Aph1a Gamma-secretase subunit APH-1 in Rattus norvegicus

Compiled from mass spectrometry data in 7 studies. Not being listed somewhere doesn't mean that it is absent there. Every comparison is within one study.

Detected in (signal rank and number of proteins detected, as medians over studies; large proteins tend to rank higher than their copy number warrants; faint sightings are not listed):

* glomerulus; no. 2400 of 6200 (1 study)
* kidney tubules; no. 2700 of 5900 (1 study)
* cultured neuronal cells; no. 3400 of 6300 (1 study)
* NR8383 cells; no. 3600 of 6000 (1 study)
* INS-1E cells; no. 6500 of 10000 (1 study)

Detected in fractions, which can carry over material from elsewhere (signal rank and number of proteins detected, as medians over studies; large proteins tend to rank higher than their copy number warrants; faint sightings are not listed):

* liver, microsomes; no. 1400 of 5400 (1 study)

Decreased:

* thapsigargin 200 nM (24 h) vs untreated, in rat INS-1E insulinoma cells: 1.5× (n=2)
* 7-day myotubes vs undifferentiated myoblasts, in membrane-enriched fraction of rat L6 myoblast cell line differentiated into myotubes: 1.4× (n=3)

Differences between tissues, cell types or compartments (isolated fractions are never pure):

* membrane fraction vs total lysate, in Rattus norvegicus INS-1E cells: 1.8× higher (n=3)